# Homo sapiens E3 ubiquitin-protein ligase SH3RF1 (SH3RF1)

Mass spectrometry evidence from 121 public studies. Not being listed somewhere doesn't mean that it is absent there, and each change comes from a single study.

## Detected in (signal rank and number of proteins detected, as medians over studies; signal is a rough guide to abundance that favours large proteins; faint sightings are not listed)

- fibroblasts (Homo sapiens with Murine respirovirus) | #1400 of 7300 (1 study)
- cholangiocytes | #1800 of 7500 (1 study)
- hTERT RPE-1 cells | #2000 of 7800 (2 studies, 1100 to 2800)
- skin fibroblasts | #2000 of 6400 (2 studies, 1300 to 2600)
- THP-1 macrophages (Homo sapiens with Vaccinia virus) | #2100 of 7200 (1 study)
- HFFF-TERT fibroblasts (Homo sapiens with human cytomegalovirus) | #2300 of 7300 (1 study)
- THP-1 macrophages | #2300 of 5900 (2 studies, 1900 to 2800)
- HaCaT cells (Homo sapiens with Human alphaherpesvirus 1) | #2500 of 6600 (1 study)
- motor cortex | #1900 of 3000 (1 study)
- urothelial cells | #3100 of 7500 (1 study)
- K029A cells | #2900 of 6300 (1 study)
- MRC-5 cells (Homo sapiens with Simian adenovirus Y25 with Severe acute respiratory syndrome coronavirus 2) | #2800 of 5900 (1 study)
- urothelial cells (Homo sapiens with BK polyomavirus) | #3200 of 7500 (1 study)
- prefrontal cortex | #3700 of 8500 (1 study)
- Panc 10.05 cells | #2900 of 5500 (1 study)
- iPSC-derived endothelial cells | #3400 of 6700 (1 study)
- MRC-5 cells | #3200 of 5900 (1 study)
- HFFF2 cells | #3400 of 6700 (1 study)
- Flp-In 293 cells | #3800 of 7700 (1 study)
- NCI-H929 cells | #4000 of 8500 (1 study)
- 1321N1 cells | #4500 of 11000 (1 study)
- SH-SY5Y cells | #4000 of 8400 (3 studies, 2400 to 5500)
- induced neurons | #4000 of 8000 (2 studies, 2100 to 5800)
- MDA-MB-231 cells | #3700 of 6600 (5 studies, 2700 to 6000)
- renal proximal tubular epithelial cells (Homo sapiens with BK polyomavirus) | #4000 of 7500 (1 study)
- BJ-5ta cells | #3700 of 6400 (1 study)
- articular chondrocytes | #3900 of 7200 (1 study)
- glioblastoma cells | #4300 of 8700 (2 studies, 4000 to 4700)
- renal proximal tubular epithelial cells | #4100 of 7500 (1 study)
- HFFF-TERT fibroblasts (Homo sapiens with Human betaherpesvirus 5) | #4200 of 7800 (1 study)
- HaCaT cells | #4300 of 8100 (2 studies, 2600 to 5900)
- foreskin fibroblasts | #4200 of 7200 (1 study)
- embryonic stem cells | #4400 of 8000 (2 studies, 3000 to 5800)
- HFFF2 cells (Homo sapiens with Human betaherpesvirus 5) | #4100 of 6800 (1 study)
- SNU-C5 cells | #4400 of 8000 (1 study)
- Hs 578T cells | #3700 of 5500 (1 study)
- BE(2)-C cells | #4400 of 7400 (1 study)
- MDA-MB-468 cells | #5300 of 11000 (1 study)
- iPSC-derived neuronal cells | #4500 of 7600 (1 study)
- SNU-C5 cells (Homo sapiens with Escherichia coli) | #4900 of 9100 (1 study)
- A-498 cells | #4400 of 7400 (1 study)
- mesenchymal stem cells | #4400 of 6900 (2 studies, 3600 to 5200)
- HCT116 cells | #4800 of 8100 (8 studies, middle half 4000 to 5100)
- glioma stem cells | #4500 of 7000 (1 study)
- SK-MEL-28 cells | #5600 of 11000 (1 study)
- VCaP cells | #4500 of 7100 (1 study)
- RC-K8 cells | #4800 of 7800 (1 study)
- LPS141 cells | #4400 of 6600 (1 study)
- BT-20 cells | #4900 of 8100 (1 study)
- dermal fibroblasts | #4600 of 7100 (2 studies, 4100 to 5200)
- RKO cells | #4600 of 7000 (1 study)
- JJN-3 cells | #5100 of 8400 (1 study)
- OVCAR-8 cells | #4500 of 6600 (1 study)
- HAP1 cells | #5100 of 8500 (2 studies, 4300 to 6000)
- HMC3 cells | #5000 of 8100 (2 studies, 5000 to 5100)
- iPSC-derived dopaminergic neurons | #5200 of 8800 (1 study)
- HUVEC | #4900 of 7700 (2 studies, 4000 to 5900)
- A549 cells | #5100 of 8000 (5 studies, 3300 to 6100)
- LM2 cells | #4800 of 7100 (1 study)
- cerebral organoids | #5100 of 7800 (1 study)
- LNCaP cells | #5500 of 8800 (1 study)
- iPSC-derived neurons | #5400 of 8200 (2 studies, 5100 to 5700)
- Huh7 cells | #5900 of 9800 (3 studies, 3500 to 6700)
- MCF7 cells | #5600 of 8600 (1 study)
- HEK293 cells | #6100 of 9800 (2 studies, 5600 to 6500)
- OPM-2 cells | #5500 of 8100 (1 study)
- MM.1S cells | #5700 of 8300 (1 study)
- induced pluripotent stem cells | #6200 of 9600 (1 study)
- ARPE-19 cells | #5800 of 8300 (1 study)
- kidney tubular epithelial cells | #6200 of 9200 (1 study)
- head and neck squamous cell carcinoma tumor | #6300 of 9200 (1 study)
- T-REx-293 cells | #6200 of 8900 (1 study)
- PC-3 cells | #6300 of 9000 (1 study)
- embryoid bodies | #6500 of 9500 (1 study)
- LS180 cells | #7300 of 11000 (1 study)

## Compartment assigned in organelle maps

- nucleus (UniProt gives cytoplasm and perinuclear region) | U2OS cells, CFBE41o- cells
- cytosol | NCI-H1568 cells, SGBS preadipocytes

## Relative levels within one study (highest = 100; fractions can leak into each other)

- HCC1937 cells 100, HCC1954 cells 99, HCC70 cells 65, HCC1569 cells 57, down to LCC2 cells 42
- BT-20 cells 100, HCC1419 cells 85, SUM149PT cells 82, HCC1143 cells 64, down to CAL-51 cells 41
- MDA-MB-231 cells 100, HCC1937 cells 86, MDA-MB-468 cells 75, MDA-MB-453 cells 72, down to HCC1599 cells 51
- foreskin fibroblasts 100, embryoid bodies 57, embryonic stem cells 51
- foreskin fibroblasts 100, embryoid bodies 53, embryonic stem cells 47
- RPMI-7951 cells 100, A375 cells 83, G-361 cells 80, SK-MEL-3 cells 68, down to SK-MEL-1 cells 21
- COG-LL-356h cells 100, Kasumi-10 cells 89, RCH-ACV cells 73, Kasumi-2 cells 64, down to MOLT-17 cells 11
- iPSC-derived endothelial cells 100, HUVEC 59, induced pluripotent stem cells 11
- Panc 10.05 cells 100, HPAC cells 39, SW1990 cells 24, AsPC-1 cells 14, down to MIA PaCa-2 cells 5

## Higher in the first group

- EBV infection (2 days) vs uninfected — primary B cells isolated from human peripheral blood and cultured — 3.3× (n=3)
- EBV infection (4 days) vs uninfected — primary B cells isolated from human peripheral blood and cultured — 3.5× (n=3)
- EBV infection (7 days) vs uninfected — primary B cells isolated from human peripheral blood and cultured — 3.3× (n=3)
- EBV infection (14 days) vs uninfected — primary B cells isolated from human peripheral blood and cultured — 3.9× (n=3)
- EBV infection (28 days) vs uninfected — primary B cells isolated from human peripheral blood and cultured — 4.7× (n=3)
- SARS-CoV-2 infection vs mock, both vehicle-treated — primary normal human bronchial epithelial cells (NHBE) grown in culture — 1.6× (n=6)
- SARS-CoV-2 infection (24 h) vs mock — human Calu-3 cells — 1.6× (n=3)
- PRMT6 knockout vs none, both in JMJD5 knockout cells — human HepG2 cells — 1.6× (n=3)
- day 1 vs day 0 of neuronal differentiation — H9 human embryonic stem cells differentiating into induced neurons by NGN2 induction — 1.4× (n=2)
- day 2 vs day 0 of neuronal differentiation — H9 human embryonic stem cells differentiating into induced neurons by NGN2 induction — 1.6× (n=2)
- day 4 vs day 0 of neuronal differentiation — H9 human embryonic stem cells differentiating into induced neurons by NGN2 induction — 1.6× (n=2)
- day 6 vs day 0 of neuronal differentiation — H9 human embryonic stem cells differentiating into induced neurons by NGN2 induction — 1.7× (n=2); this study has 3 more such comparisons
- iPSC-derived endothelial cells (day 21) vs undifferentiated iPSCs — human iPSC-derived endothelial cells vs human induced pluripotent stem cells — 9.2× (n=3)
- day 17 of differentiation vs day 0 — human induced pluripotent stem cells differentiated into keratinocytes in culture — 2× (n=5)
- passage 0 vs day 17 of differentiation — human induced pluripotent stem cells differentiated into keratinocytes in culture — 2.2× (n=5)
- day 3 of neuronal differentiation vs undifferentiated iPSCs — human KOLF2.1J iPSCs differentiated into neurons in culture — 2× (n=5)
- day 7 of neuronal differentiation vs undifferentiated iPSCs — human KOLF2.1J iPSCs differentiated into neurons in culture — 2× (n=5)
- day 10 of neuronal differentiation vs undifferentiated iPSCs — human KOLF2.1J iPSCs differentiated into neurons in culture — 2.3× (n=5)
- day 14 of neuronal differentiation vs undifferentiated iPSCs — human KOLF2.1J iPSCs differentiated into neurons in culture — 2× (n=5); this study has 2 more such comparisons
- day 4 of differentiation vs day 0 iPSCs — human Ff-I01 iPSCs differentiated into hepatocyte-like cells in 2D culture — 2.1× (n=2)
- day 9 of differentiation vs day 0 iPSCs — human Ff-I01 iPSCs differentiated into hepatocyte-like cells in 2D culture — 1.6× (n=3)
- erdafitinib-resistant vs parental — human JMSU1 bladder cancer cells — 1.6× (n=3)
- wild-type FLI1 overexpression vs empty vector — human MEG-01 megakaryoblastic cells — 1.8× (n=4)
- compound T (48 h) vs DMSO — human PC3 cells — 1.7× (n=3)
- 12 h after enzymatic dissociation vs undissociated monolayer — human induced pluripotent stem cell-derived retinal pigment epithelium monolayers — 1.5× (n=3)
- 10 µM TBBPA vs DMSO (8 days) — in vitro differentiated human SGBS adipocytes — 2.6× (n=4)
- 500 nM decitabine vs untreated — human SKOV3-IP1 ovarian cancer cells — 2.5× (n=3)
- prostratin vs untreated — human U1 promonocytic cells latently infected with HIV-1 — 2× (n=3)
- DON vs untreated — human U1 promonocytic cells latently infected with HIV-1 — 1.4× (n=3)
- DON plus prostratin vs untreated — human U1 promonocytic cells latently infected with HIV-1 — 1.5× (n=3)
- DON plus prostratin vs untreated — human U937 promonocytic cells — 1.3× (n=3)
- 100 mM ethanol for 48 h vs untreated — human VL-17A cells (HepG2 derivative overexpressing alcohol dehydrogenase and CYP2E1) — 1.9× (n=5)

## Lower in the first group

- 6 Gy irradiation (48 h) vs untreated, in PBRM1 knockout cells — human 1BR3-hTERT immortalized fibroblasts — 2× (n=2)
- 20 µM E2 vs untreated — human BT474 breast cancer cells — 2× (n=4)
- Torin2 (24 h) vs DMSO — human HMC3 microglial cells — 2× (n=3)
- DMAG-17 (3 days) vs untreated — proliferative early-passage human IMR90 lung fibroblasts — 2.3× (n=3)
- serum starvation (0.01% FBS, 1 day) vs complete medium — proliferative early-passage human IMR90 lung fibroblasts — 2.1× (n=3)
- iPSC 201B7 vs parental dermal fibroblasts — human induced pluripotent stem cells 201B7 vs human dermal fibroblasts HDF1388 in culture — 4.2× (n=3)
- HSV-1 (MOI 0.1, 5 days) vs mock infection — human iPSC-derived (KOLF2.1J) neurons differentiated for 21 days — 1.5× (n=3)
- HSV-1 (MOI 1, 5 days) vs mock infection — human iPSC-derived (KOLF2.1J) neurons differentiated for 21 days — quantified only in mock 5 d (n=3)
- differentiation day 4 (96 h) vs proliferating myoblasts (day -1) — immortalized human KM155C25 skeletal muscle satellite cells — 1.3× (n=3)
- squamous cell carcinoma vs adenocarcinoma — early-stage non-small cell lung cancer tumours — 1.3× (n=32)
- A-83-01 vs no inhibitor, both with TGFb — human LX2 hepatic stellate cells — 1.7× (n=3)
- day 120 vs day 40 in hSYN1::dTomato+ neurons — hSYN1::dTomato-positive cells FACS-sorted from telencephalic organoids grown from human H9 dual reporter stem cells — 1.6× (n=3)
- RMC-7977 (24 h) vs DMSO — human PANC-1 pancreatic cancer cells — 1.6× (n=3)
- RMC-7977 (168 h) vs DMSO — human PANC-1 pancreatic cancer cells — 2× (n=3)

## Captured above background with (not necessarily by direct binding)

- Kir2.1 Δ314-315 mutant BioID vs transmembrane control BioID — BirA*-FLAG bait BioID streptavidin pull-downs from human Flp-In T-REx 293 cells — 3.1× (n=3)
- OPTN-BirA* pull-down vs BirA* alone — streptavidin pull-downs from human hTERT RPE-1 cells after biotin labelling — 2.2× (n=2)
- OPTN E50K-BirA* pull-down vs BirA* alone — streptavidin pull-downs from human hTERT RPE-1 cells after biotin labelling — 2.1× (n=2)
- BirA-TAZ pull-down vs BirA empty — streptavidin BioID pull-downs from human LX-2 hepatic stellate cells — quantified only in BirA-TAZ (n=3)

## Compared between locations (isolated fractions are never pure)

- foreskin fibroblasts vs H9 embryonic stem cells — Homo sapiens — 2× higher (n=3)
- foreskin fibroblasts vs HS980 embryonic stem cells — Homo sapiens — 2.1× higher (n=3)

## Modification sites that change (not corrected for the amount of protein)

- S125 phosphorylation (Q7Z6J0): 10% serum (10 min) vs untreated — human DLD-1 cells — 2× lower (n=4)
- S127 phosphorylation (Q7Z6J0): DYRK1B-SFB overexpression (doxycycline, 36 h) vs DYRK1B control line — human RPE1 epithelial cells — 1.5× lower (n=2)
- S127 phosphorylation (Q7Z6J0): LB-100 (4 µM, 12 h) vs untreated — human SW-480 colorectal adenocarcinoma cells — 1.6× higher (n=4)
- S304 phosphorylation (Q7Z6J0): brigatinib (2.5 µM, 24 h) vs untreated — human OVCAR-8 ovarian cancer cells — 1.6× lower (n=3)
- S323 phosphorylation (Q7Z6J0): 10% serum (10 min) vs untreated — human HepG2 cells — 43× higher (n=4)
- S532 phosphorylation (Q7Z6J0): 10% serum (10 min) vs untreated — human cardiac myocytes (HCM) in culture — 4.4× higher (n=4)
- S532 phosphorylation (Q7Z6J0): Salmonella infection (30 min) vs uninfected — human HCT116 cells — 2.5× higher (n=3)
- S532 phosphorylation (Q7Z6J0): Salmonella infection for 2 h vs 30 min — human HCT116 cells — 1.7× lower (n=3)
- S532 phosphorylation (Q7Z6J0): ZNF217 knockout vs wild type — human RC-K8 lymphoma cell clones — 2.4× lower (n=4)
- S532 phosphorylation (Q7Z6J0): USP7 inhibitor (2 h) vs untreated — human retinal pigment epithelial cells — 1.5× higher (n=3)
- S532 phosphorylation (Q7Z6J0): USP7 inhibitor (4 h) vs untreated — human retinal pigment epithelial cells — 1.8× higher (n=2)
- S532 phosphorylation (Q7Z6J0): okadaic acid vs untreated — human retinal pigment epithelial cells — 1.4× higher (n=3)
- S532 phosphorylation (Q7Z6J0): DYRK1B-SFB overexpression (doxycycline, 36 h) vs DYRK1B control line — human RPE1 epithelial cells — 1.5× higher (n=2)
- S692 phosphorylation (Q7Z6J0): 10% serum (10 min) vs untreated — human BT-474 cells — 25× higher (n=4)
- S692 phosphorylation (Q7Z6J0): Salmonella infection for 2 h vs 30 min — human HCT116 cells — 1.7× lower (n=3)
- S724 phosphorylation (Q7Z6J0): okadaic acid vs untreated — human retinal pigment epithelial cells — 1.8× higher (n=3)
- S724 phosphorylation (Q7Z6J0): DYRK1A(WT)-SFB overexpression vs parental — human RPE-1 retinal pigment epithelial cells — 1.4× lower (n=4)
- S724 phosphorylation (Q7Z6J0): kinase-dead DYRK1A(K188R)-SFB vs wild-type DYRK1A-SFB overexpression — human RPE-1 retinal pigment epithelial cells — 1.6× higher (n=4)
- S727 phosphorylation (Q7Z6J0): Prostetin (250 nM, 1 h) vs DMSO, both stimulated with bFGF — human D425 medulloblastoma cells — 1.4× lower (n=3)
- S727 phosphorylation (Q7Z6J0): DYRK1B-SFB overexpression (doxycycline, 36 h) vs DYRK1B control line — human RPE1 epithelial cells — 1.5× higher (n=2)
- S735 phosphorylation (Q7Z6J0): 1Ins analog (10 nM, 15 min) vs unstimulated — human SH-SY5Y neuroblastoma cells, serum-starved for 4 h — quantified only in 1Ins analog (n=6)
- S735 and/or S739 phosphorylation (Q7Z6J0): CT45 siRNA vs control siRNA, untreated — human 59M ovarian cancer cells — 1.9× lower (n=4)
- S739 phosphorylation (Q7Z6J0): 1Ins analog (10 nM, 15 min) vs unstimulated — human SH-SY5Y neuroblastoma cells, serum-starved for 4 h — quantified only in 1Ins analog (n=6)
- S772 phosphorylation (Q7Z6J0): 10% serum (10 min) vs untreated — human cardiac myocytes (HCM) in culture — 1.7× lower (n=4)
- S801 phosphorylation (Q7Z6J0): 10% serum (10 min) vs untreated — human cardiac myocytes (HCM) in culture — 1.6× higher (n=4)
- S801 phosphorylation (Q7Z6J0): okadaic acid vs untreated — human retinal pigment epithelial cells — 1.7× higher (n=3)